Title: SUPT16H (Uncharacterized protein) in Cavia porcellus [H0UYT0]

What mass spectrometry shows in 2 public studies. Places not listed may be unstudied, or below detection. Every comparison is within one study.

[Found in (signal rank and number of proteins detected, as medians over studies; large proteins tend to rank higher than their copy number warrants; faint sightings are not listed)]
  choroid	#440 of 6700 (1 study)
  retina	#660 of 6600 (1 study)
  sclera	#960 of 6100 (1 study)

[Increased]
  aortic constriction plus isoproterenol heart failure vs sham control [left ventricle free wall of guinea pig hearts]: 1.3× (n=4)